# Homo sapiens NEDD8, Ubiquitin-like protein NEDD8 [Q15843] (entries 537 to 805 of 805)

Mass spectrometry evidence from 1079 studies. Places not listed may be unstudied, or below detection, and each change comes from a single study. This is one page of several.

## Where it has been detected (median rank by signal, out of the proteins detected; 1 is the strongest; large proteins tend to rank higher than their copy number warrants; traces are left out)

* KG-1a cells — rank 2200 of 6000 (1 study)
* MKN cells — rank 1400 of 2200 (1 study)
* UPMM2 cells — rank 1600 of 3000 (1 study)
* EOL-1 cells — rank 2200 of 5900 (1 study)
* umbilical cord blood — rank 1400 of 2200 (1 study)
* THP-1 cells (Homo sapiens with Semliki Forest virus) — rank 2100 of 4900 (1 study)
* gastric cancer cell lines — rank 2500 of 7500 (1 study)
* WaGa cells (Homo sapiens with Merkel cell polyomavirus) — rank 1900 of 4200 (1 study)
* SET-2 cells — rank 2300 of 5900 (1 study)
* Huh7 cells (Homo sapiens with MERS coronavirus) — rank 2400 of 6900 (1 study)
* HCA2 fibroblasts — rank 1300 of 2000 (1 study)
* cortical organoids — rank 2100 of 4900 (2 studies, 1400 to 2800)
* muscle-tendon tissue — rank 1600 of 3000 (1 study)
* SNU-C5 cells — rank 2700 of 8000 (1 study)
* bone marrow mesenchymal stem cells — rank 1900 of 4000 (1 study)
* bone marrow leukemic blasts — rank 1400 of 2200 (1 study)
* urothelial tumor cells — rank 1800 of 3700 (1 study)
* imBMEP-A cells — rank 1800 of 3500 (1 study)
* prostate cancer organoids — rank 2600 of 7100 (1 study)
* hTERT RPE-1 cells — rank 2700 of 7800 (2 studies, 1300 to 4100)
* cartilage chondrocytes — rank 1700 of 3100 (1 study)
* oral squamous cell carcinoma — rank 2100 of 4600 (1 study)
* DKFZ-BT40 cells — rank 2300 of 5600 (1 study)
* Burkitt lymphoma tumor — rank 2100 of 4900 (1 study)
* pluripotent stem cell-derived neurons — rank 2000 of 4100 (1 study)
* DKFZ-BT66 cells — rank 2300 of 5700 (1 study)
* MM6 cells — rank 2400 of 5900 (1 study)
* LN-229 cells — rank 1700 of 2900 (1 study)
* HFE145 cells — rank 1500 of 2400 (1 study)
* soleus muscle — rank 2100 of 4700 (2 studies, 650 to 3600)
* C3A cells — rank 1800 of 3400 (1 study)
* astrocytes (Homo sapiens with Severe acute respiratory syndrome coronavirus 2) — rank 2300 of 5600 (1 study)
* C-28/I2 cells — rank 1900 of 3800 (1 study)
* retina — rank 2000 of 4100 (2 studies, 340 to 3700)
* PL-21 cells — rank 2400 of 5700 (1 study)
* PL45 cells — rank 1600 of 2500 (1 study)
* KG-1 cells — rank 2400 of 6000 (1 study)
* A431/CCKBR cells — rank 1900 of 3500 (1 study)
* exocrine pancreas parenchyma — rank 2400 of 5900 (1 study)
* CD34+ bone marrow cells — rank 2000 of 4100 (1 study)
* patient-derived tumoroids — rank 2600 of 6600 (1 study)
* CD4+CCR6+ T cells — rank 2200 of 5000 (1 study)
* SKOV3-IP1 cells — rank 2500 of 6300 (1 study)
* breast cell lines — rank 1500 of 2300 (1 study)
* HEL92.1.7 cells — rank 2400 of 5800 (1 study)
* SiHa cells (Homo sapiens with Human papillomavirus type 16) — rank 2000 of 3900 (1 study)
* UT-7 cells — rank 2500 of 5900 (1 study)
* kidney tubulointerstitium — rank 2700 of 6800 (1 study)
* skin mast cells — rank 1800 of 2900 (1 study)
* HFFF2 cells (Homo sapiens with Human betaherpesvirus 5) — rank 2700 of 6800 (1 study)
* podocytes — rank 1600 of 2400 (1 study)
* placental villi — rank 1900 of 3200 (1 study)
* primary hepatocytes — rank 2300 of 4900 (3 studies, 810 to 2700)
* lung tumor — rank 1900 of 3500 (3 studies, 1900 to 2700)
* triple-negative breast cancer cells — rank 1600 of 2300 (1 study)
* adrenal medulla — rank 1600 of 2400 (1 study)
* MEL202 R625G-DEG cells — rank 2900 of 7900 (1 study)
* Calu-3 cells — rank 2800 of 7400 (1 study)
* MUTZ-3 cells — rank 2200 of 4200 (1 study)
* HSMM-C3 cells — rank 2100 of 4100 (1 study)
* liver — rank 2300 of 4900 (13 studies, middle half 1600 to 2900)
* SF188 cells — rank 1800 of 2800 (1 study)
* honeycomb cyst airway — rank 2000 of 3500 (1 study)
* ML-2 cells — rank 2600 of 5800 (1 study)
* 3D bone model — rank 2000 of 3300 (1 study)
* AsPC-1 cells — rank 2500 of 5300 (2 studies, 1300 to 3700)
* macrophages — rank 2100 of 3900 (1 study)
* MKN45 cells — rank 1700 of 2400 (1 study)
* Ewing sarcoma xenograft tumors (Homo sapiens with Mus musculus) — rank 2600 of 5600 (1 study)
* PLB-985 cells — rank 2700 of 5900 (1 study)
* HFFF-TERT fibroblasts (Homo sapiens with human cytomegalovirus) — rank 2600 of 5800 (1 study)
* anterior lens capsule — rank 2600 of 5500 (1 study)
* dermal lymphatic endothelial cells — rank 2400 of 4600 (1 study)
* HFF-1 cells (Homo sapiens with Human betaherpesvirus 5) — rank 2500 of 5100 (1 study)
* EGI-1 cells — rank 2700 of 5800 (1 study)
* endothelial cells — rank 2300 of 4300 (1 study)
* monocytes (Homo sapiens with Zika virus) — rank 1900 of 2800 (1 study)
* pancreatic stroma — rank 2600 of 5300 (1 study)
* PC-3 and PC-3M cells — rank 1800 of 2600 (1 study)
* pancreatic duct-like organoids — rank 2600 of 5200 (2 studies, 2400 to 2900)
* AML blasts — rank 2600 of 5000 (1 study)
* A-498 cells — rank 3100 of 7400 (1 study)
* hematopoietic stem cells — rank 2200 of 3500 (1 study)
* astrocytes (Homo sapiens with Human immunodeficiency virus 1 with Severe acute respiratory syndrome coronavirus 2) — rank 2800 of 5600 (1 study)
* brainstem — rank 2400 of 4000 (1 study)
* A549 cells (Homo sapiens with Influenza A virus) — rank 3500 of 8800 (2 studies, 2500 to 4500)
* OCI-AML3 cells — rank 2500 of 4300 (3 studies, 500 to 2600)
* SKM-1 cells — rank 3000 of 6000 (1 study)
* KYSE-270 cells — rank 3600 of 8300 (1 study)
* induced hepatocytes — rank 3000 of 5900 (1 study)
* pelvis — rank 2900 of 5400 (1 study)
* SNU-423 cells — rank 3300 of 6600 (1 study)
* OECM-1 cells — rank 3300 of 6700 (1 study)
* LM3 cells — rank 3000 of 5300 (1 study)
* bile duct — rank 2800 of 4600 (1 study)
* mammary epithelial and breast cancer cell lines — rank 2700 of 4300 (1 study)
* Hep3B2.1-7 cells — rank 3400 of 6600 (1 study)
* metastatic pancreatic ductal adenocarcinoma tumor — rank 3500 of 7000 (1 study)
* pelvis bone marrow — rank 3100 of 5500 (1 study)
* bone marrow stromal stem cells — rank 2500 of 3700 (1 study)
* RH36 cells — rank 2800 of 4300 (1 study)
* retinal pigment epithelium — rank 3600 of 7100 (1 study)
* brain organoids (Homo sapiens with Oropouche virus) — rank 3100 of 5200 (1 study)
* acute myeloid leukemia cells — rank 2800 of 4300 (1 study)
* bladder cancer cell lines — rank 3000 of 4900 (1 study)
* skin tumor — rank 3500 of 6500 (1 study)
* iPSC-derived endothelial cells — rank 3500 of 6700 (1 study)
* testis — rank 3300 of 5700 (1 study)
* KM12L4a cells — rank 3300 of 5600 (1 study)
* colon mucosa — rank 2900 of 4200 (1 study)
* LM2 cells — rank 3900 of 7100 (1 study)
* dentate gyrus — rank 3200 of 4900 (1 study)
* liver spheroids — rank 3600 of 5900 (1 study)
* TIG-3 cells — rank 3900 of 6700 (1 study)
* cultured breast cell line — rank 4100 of 6900 (1 study)
* lentoid bodies — rank 4700 of 8700 (1 study)
* MDA-MB-231-LM2 cells — rank 3900 of 5600 (1 study)
* N/TERT-1 keratinocytes — rank 4500 of 6900 (1 study)

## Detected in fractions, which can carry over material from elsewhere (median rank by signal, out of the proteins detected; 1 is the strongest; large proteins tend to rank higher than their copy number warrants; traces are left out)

* neuroblastoma tumoroids, culture medium — rank 59 of 1200 (1 study)
* K562 cells, mitochondria soluble fraction — rank 110 of 2200 (1 study)
* K562 cells, mitochondria insoluble fraction — rank 130 of 2700 (1 study)
* MCF-7 cells, culture medium — rank 71 of 580 (1 study)
* stomach, ultrafiltrate fraction (<10 kDa) — rank 63 of 410 (1 study)
* hippocampus, lysis buffer extract — rank 230 of 4300 (1 study)
* stomach, ultrafiltrate below 10 kDa — rank 140 of 1700 (1 study)
* MDA-MB-231 cells, membranes — rank 240 of 4300 (1 study)
* HEK293F cells, cytosol — rank 260 of 2900 (1 study)
* tumoroids, culture medium — rank 150 of 760 (1 study)
* MDA-MB-231 cells, nucleus — rank 380 of 4600 (1 study)
* substantia nigra, neuromelanin granules — rank 250 of 1800 (1 study)
* brain, total lysate — rank 190 of 1100 (1 study)
* engineered vascular tissue, soluble extract — rank 550 of 8100 (1 study)
* THP-1 macrophages, culture medium — rank 240 of 1200 (1 study)
* N/TERT keratinocytes, culture medium — rank 200 of 740 (1 study)
* brain, extracellular matrix — rank 260 of 1200 (1 study)
* HEK293F cells, sucrose cushion pellet — rank 330 of 2000 (1 study)
* hippocampus, RIPA buffer extract — rank 490 of 4200 (1 study)
* Caco-2 cells, culture medium — rank 350 of 2000 (1 study)
* seminal plasma, extracellular vesicles — rank 370 of 2200 (1 study)
* frontal cortex, sarkosyl-insoluble fraction — rank 210 of 720 (1 study)
* dental pulp stem cells, culture medium — rank 380 of 2300 (1 study)
* HEK293F cells, microsomes — rank 490 of 3500 (1 study)
* MDA-MB-231 cells, cytosol — rank 580 of 4200 (1 study)
* SU-DHL-5 cells, chromatin — rank 540 of 3400 (1 study)
* lung cancer cell lines, culture medium — rank 600 of 4100 (1 study)
* pancreatic ductal adenocarcinoma cells, secretome — rank 550 of 3100 (1 study)
* HaCaT cells, culture medium — rank 360 of 1300 (1 study)
* bone marrow mesenchymal stromal cells, culture medium — rank 450 of 1900 (1 study)
* iPSC-derived astrocytes, extracellular vesicles — rank 620 of 3600 (1 study)
* iPSC-derived motor neurons, synaptosomes — rank 600 of 3300 (1 study)
* HPDE cells, culture medium — rank 460 of 2000 (1 study)
* breast cancer cell lines, culture medium — rank 400 of 1500 (1 study)
* cancer-associated fibroblasts, culture medium — rank 680 of 4100 (1 study)
* iPSC-derived astrocytes, extracellular vesicles (Homo sapiens with JC polyomavirus) — rank 650 of 3600 (1 study)
* MDA-MB-231 cells, extracellular vesicles — rank 490 of 2000 (1 study)
* myotubes, culture medium — rank 550 of 2500 (1 study)
* stem cells from human exfoliated deciduous teeth, culture medium — rank 510 of 2100 (1 study)
* MDA-MB-231 cells, culture medium — rank 620 of 3000 (1 study)
* colorectal cancer cell lines, culture medium — rank 730 of 4100 (1 study)
* NB-EBC1 cells, plasma membrane — rank 810 of 5000 (1 study)
* HEK293 cells, cytosol — rank 690 of 3500 (1 study)
* HEK293 cells, nucleoplasm — rank 760 of 3700 (2 studies, 700 to 820)
* BLaER1 cells, chromatin — rank 890 of 4800 (1 study)
* retina, lysis buffer extract — rank 860 of 4400 (1 study)
* HCT116 cells, cytoplasm — rank 760 of 3200 (1 study)
* pancreatic cancer cell lines, culture medium — rank 860 of 4100 (1 study)
* PANC-1 cells, culture medium — rank 720 of 2800 (1 study)
* HEK293 cells, culture medium — rank 720 of 2500 (1 study)
* neuroblastoma xenograft, plasma membrane — rank 990 of 4300 (1 study)
* iPSC-derived astrocytes, culture medium — rank 860 of 3100 (1 study)
* NBL-S cells, plasma membrane — rank 1100 of 4800 (1 study)
* vascular smooth muscle cells, extracellular vesicles — rank 970 of 3900 (1 study)
* induced pluripotent stem cells, mitochondria-enriched membranes — rank 940 of 3300 (1 study)
* HEK293 cells, mitochondria — rank 1400 of 7000 (2 studies, 840 to 1900)
* retina, RIPA buffer extract — rank 1100 of 4600 (1 study)
* SH-SY5Y cells, plasma membrane — rank 1200 of 4600 (1 study)
* U2OS cells, mitochondria-enriched membranes — rank 1100 of 3900 (1 study)
* HBEC34-KT cells, culture medium — rank 1400 of 5000 (1 study)
* foreskin fibroblasts, cytoplasm — rank 1500 of 5900 (1 study)
* fibroblasts, cytosol (Homo sapiens with Murine respirovirus) — rank 1500 of 5900 (1 study)
* Huh7 cells, nucleus — rank 1300 of 4200 (1 study)
* fibroblasts, cytosol — rank 1500 of 6100 (1 study)

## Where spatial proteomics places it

* cytoplasm (UniProt gives nucleus) — MRC-5 cells, fibroblasts
* cytosol (UniProt gives nucleus) — HEK293 cells, HaCaT cells

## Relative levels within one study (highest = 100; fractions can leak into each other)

* Mono-Mac-6 cells 100, MM1 cells 99, SIG-M5 cells 96, ME-1 cells 85, down to HL-60 cells 43
* TT cells 100, COR-L24 cells 58, SU.86.86 cells 48, KYSE-270 cells 13
* vertebra 100, skull 84, pelvis 27
* SNU-182 cells 100, HLE cells 93, Huh7 cells 81, HepG2 cells 80, down to HuH-6 cells 38
* NCI-H2030 cells 100, SK-MEL-147 cells 77, SK-MEL-2 cells 66, MCF7 cells 64, down to A431 cells 38
* SW1990 cells 100, MIA PaCa-2 cells 96, PANC-1 cells 78, HPAC cells 73, down to Panc 10.05 cells 29
* PH5CM-LTb1 cells 100, SNU-182 cells 99, HLE cells 92, Huh7 cells 80, down to Huh-6 cells 38
* pancreatic stellate cells 100, PANC-1 and stellate cell co-culture 49, PANC-1 cells 42
* KURAMOCHI cells 100, NIH:OVCAR-3 cells 73, CaOV3 cells 69, IGROV1 cells 66, down to ES-2 cells 43

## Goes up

* human A375 melanoma cells; gemcitabine (20 nM, 24 h) vs untreated: 3.7x (n=3)
* human A375 melanoma cells; vemurafenib (24 h) vs untreated: 2.3x (n=3)
* primary human brain astrocytes cultured from healthy cortical tissue; SARS-CoV-2 infection vs mock: 1.4x (n=3)
* primary normal human bronchial epithelial cells (NHBE) grown in culture; SARS-CoV infection vs mock, both vehicle-treated: 1.7x (n=6)
* primary normal human bronchial epithelial cells (NHBE) grown in culture; SARS-CoV-2 infection vs mock, both vehicle-treated: 2.3x (n=6)
* human Calu-3 cells; SARS-CoV-2 infection (24 h) vs mock: 1.8x (n=3)
* engineered cardiac microtissues from human embryonic stem cell-derived cardiomyocytes and fibroblasts; hESC-macrophage engraftment vs no macrophages, day 3: 1.6x (n=7)
* engineered cardiac microtissues from human embryonic stem cell-derived cardiomyocytes and fibroblasts; hESC-macrophage engraftment vs no macrophages, day 14: 1.5x (n=9)
* conditioned basal media from primary human coronary artery smooth muscle cells; L37AY40A mutant anastellin (30 µM, 24 h) vs untreated: 2.5x (n=3)
* hepatic progenitor cells (day 9 of differentiation) derived from human embryonic stem cells; HNF4A DNA-binding domain deletion vs wild type, at day 9: 1.8x (n=4)
* immature hepatocytes (day 16 of differentiation) derived from human embryonic stem cells; HNF4A DNA-binding domain deletion vs wild type, at day 16: 2.6x (n=4)
* human KOLF2.1J iPSCs differentiated into neurons in culture; day 14 of neuronal differentiation vs undifferentiated iPSCs: 1.6x (n=5)
* human KOLF2.1J iPSCs differentiated into neurons in culture; day 21 of neuronal differentiation vs undifferentiated iPSCs: 1.9x (n=5)
* mitochondria isolated from human MCF-7 cells; ruxolitinib vs untreated, both in hypoxia (1% O2): 1.7x
* neurons differentiated from human pluripotent stem cells; fragile X syndrome vs control: 1.7x (n=4)
* patient-derived organoids from metastatic prostate cancer (line B110L); olaparib plus abiraterone (24 h) vs untreated: 1.7x (n=2)
* human SKOV3-IP1 ovarian cancer cells; 500 nM decitabine vs untreated: 2x (n=3)
* human SW1222 colorectal cancer cells; hypoxia vs normoxia, both at pH 7.4: 5.8x (n=3)
* post-mortem middle temporal lobe grey matter from human donors; early-onset Alzheimer's disease vs age-matched cognitively unimpaired younger controls: 1.8x (n=11)
* extracellular vesicles from human U266 multiple myeloma cells vs extracellular vesicles from human MM.1s multiple myeloma cells; U266 EVs vs MM.1s EVs: 3.4x (n=3)
* tissue-engineered human veins; reconditioning with whole blood vs decellularized: 1.9x (n=15)
* human WaGa Merkel cell carcinoma cells; TA shRNA knockdown vs no knockdown, both with doxycycline for 9 days: 1.6x (n=3)
* human WaGa Merkel cell carcinoma cells; TA shRNA knockdown vs wild type (10 days): 2x (n=3)

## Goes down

* human BxPC-3 pancreatic ductal adenocarcinoma cells; RS-35d (20 µM, 24 h) vs DMSO vehicle: 1.5x (n=3)
* adipocytes differentiated in culture from stromal vascular fraction cells of human subcutaneous adipose tissue; rosiglitazone vs solvent control: 1.6x (n=7)
* human HAP1 cells; IFNα2a vs untreated, in USP18 knockout: 1.5x (n=3)
* human HEK293 wild-type cells; hypoxia (1% O2, 1 week) vs normoxia (21% O2): 1.6x (n=3)
* human HEK293T cells; MLN4924 (2 µM, 6 h) vs DMSO: 2.3x (n=3)
* human HEK293T cells; MLN4924 (2 µM, 24 h) vs DMSO: 2.4x (n=3)
* human HEK293T cells; chronic heat stress 39 °C for 4 days vs 37 °C, wild type: 1.6x (n=3)
* human HEK293T cells; MG132 vs DMSO in complete medium: 1.8x (n=4)
* human HEK293T cells; MG132 vs DMSO in cysteine-free medium: 2.1x (n=4)
* human HMC3 microglial cells; narciclasine (24 h) vs DMSO: 1.5x (n=3)
* human HMC3 microglial cells; Torin2 (24 h) vs DMSO: 1.7x (n=3)
* human NGN3-inducible iPSC-derived neurons (NGN3m line) differentiated in culture; day 5 vs day 0 of doxycycline-induced NGN3 differentiation: quantified only in Day 0 (n=3)
* human iPSC-derived (KOLF2.1J) neurons differentiated for 21 days; HSV-1 (MOI 0.1, 5 days) vs mock infection: 1.6x (n=3)
* human iPSC-derived (KOLF2.1J) neurons differentiated for 21 days; HSV-1 (MOI 1, 5 days) vs mock infection: 2.6x (n=3)
* immortalized human KM155C25 skeletal muscle satellite cells; differentiation day 3 (72 h) vs proliferating myoblasts (day -1): 1.3x (n=3)
* immortalized human KM155C25 skeletal muscle satellite cells; differentiation day 4 (96 h) vs proliferating myoblasts (day -1): 1.4x (n=3)
* human MCF-7 breast cancer cells; 3T3-L1A-derived extracellular vesicles (2 µg/ml, 48 h) vs untreated: 2.1x (n=9)
* human PANC-1 pancreatic cancer cells; PRLX-93936 (500 nM, 10 h) vs DMSO: 1.6x (n=3)
* pancreatic cells differentiated in vitro from human embryonic stem cell line HUES8; day 59 duct-like organoids vs day 13 pancreatic progenitors: 1.4x (n=3)
* human PaTu-8902 pancreatic cancer cells; 500 nM brequinar (7 days) vs DMSO: 1.3x (n=3)
* human ReNcell neural stem cells differentiated into neurons; day 8 vs day 0 of neuronal induction, 3D culture: 1.5x (n=2)
* human ReNcell neural stem cells differentiated into neurons; day 18 vs day 0 of neuronal induction, 3D culture: 1.8x (n=2)
* in vitro differentiated human SGBS adipocytes; 10 µM TCBPS vs DMSO (8 days): 1.5x (n=4)
* human SH-SY5Y neuroblastoma cells; retinoic acid in 10% FBS for 6 days vs undifferentiated: 1.7x (n=3)
* full-thickness skin biopsies from leg wounds of healthy older adults; 2 days after wounding vs 1 day after wounding: 1.6x (n=14)
* full-thickness skin biopsies from leg wounds of healthy older adults; 7 days after wounding vs 1 day after wounding: 1.5x (n=14)
* human SU-DHL-6 diffuse large B cell lymphoma cells; DOT1L inhibitor plus EZH2 inhibitor vs DMSO: 1.6x (n=4)
* postoperative abdominal drain fluid from patients after pancreatic surgery; postoperative leakage vs no leakage, day 3 after surgery: 1.7x (n=14)

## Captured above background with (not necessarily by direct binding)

* anti-FLAG pull-downs from human 293FT cells; FLAG-SPSB1 pull-down vs empty vector pull-down: 8.8x (n=4)
* anti-FLAG pull-downs from human BT-12 atypical teratoid rhabdoid tumor cells; 3xFLAG-AMBRA1 pull-down vs 3xFLAG alone: 2.7x (n=5)
* RHBDL4 substrate-trap pull-downs from human cells; RHBDL4 Dap trap vs catalytically dead Ala RHBDL4: 2.2x (n=3)
* streptavidin pull-downs from human HCT116 cells; PSMB4-tagged pull-down vs untagged wild-type control, not crosslinked: 3.8x (n=3)
* streptavidin pull-downs from human HCT116 cells; RPN11-tag pull-down vs untagged wild-type control, both crosslinked: 7.8x (n=2)
* affinity enrichments from human HEK293 cell extracts; pS65-ubiquitin bait vs empty beads: 4.5x (n=3)
* anti-Flag pull-downs from human HEK293 cells; Flag-ZUP1 wild type pull-down vs empty vector pull-down: quantified only in ZUP1 WT (n=4)
* acyl-biotin exchange streptavidin pull-downs from human HEK293 cells; hydroxylamine-treated (S-palmitoylated protein enrichment) vs no hydroxylamine control: quantified only in hydroxylamine (n=4)
* Strep affinity pull-downs from human HEK293T cells; TwinStrep-AMPK alpha1 pull-down vs vector control pull-down: quantified only in AMPK alpha1 bait (n=3)
* Strep-Tactin pull-downs from human HEK293T cell lysate; ubiquitin pull-down vs empty beads: 12x (n=3)
* anti-HA pull-downs from FBXO31-knockout human HEK293T cells expressing HA-FBXO31(ΔF-box, D334N) vs FBXO31-knockout human HEK293T cells without HA-tagged bait, anti-HA pull-downs; HA-FBXO31(ΔF-box, D334N) pull-down vs no-bait control, untreated cells: 2.6x (n=3)
* anti-FLAG/STREP affinity purifications from human HEK293T cells; FLAG-STREP-Elongin-C/MYC-Elongin-B pull-down vs FLAG-STREP empty vector pull-down: quantified only in Elongin-C bait (n=3)
* Strep-Tactin pull-downs from human HEK293T cells; AKAP2 pull-down vs empty vector pull-down: quantified only in AKAP2 bait (n=3)
* anti-FLAG pull-downs from mitochondria of human HEK293T cells; TOMM22-FLAG pull-down vs empty vector pull-down: 2.1x (n=4)
* anti-FLAG pull-downs from mitochondria of human HEK293T cells; TOMM22-FLAG pull-down vs empty vector pull-down, both after tBu-PhoX crosslinking: 4.6x (n=5)
* streptavidin pull-downs from ATP-depleted lysates of human Jurkat T cells; OTULIN activity-based probe pull-down vs no-probe control: quantified only in OTULIN probe (n=4)

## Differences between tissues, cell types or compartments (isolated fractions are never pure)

* cortical brain tissue of healthy adult humans; isolated cerebral vessels vs bulk cortical tissue: 13x lower (n=4)
* laser-capture microdissected formalin-fixed lung tissue from humans; fibroblastic foci vs IPF alveoli: 3.3x higher (n=12)
* Homo sapiens; HCT116 vs HCT15 cells, both with BSA vehicle: 2.1x higher (n=6)
* Homo sapiens; KURAMOCHI vs OVSAHO cells: 1.8x higher (n=6)
* Homo sapiens; MCF-7 vs HEK293 cells: 1.7x higher (n=3)
* Homo sapiens; stroma vs tumor epithelium: 1.6x higher (n=15)
* Homo sapiens; PC3 vs 22RV1 cells, both vehicle controls in full medium: 1.9x lower (n=2)
* Homo sapiens; skull vs pelvis: 2.3x higher (n=15)

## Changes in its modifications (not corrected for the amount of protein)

* K6 GlyGly(K) remnant of ubiquitin and ISG15 conjugation (Q15843): lipid droplets isolated from oleic acid-treated, Mycobacterium tuberculosis-infected human THP-1 macrophages; ISG15 knockdown vs control: 2.5x higher (n=3)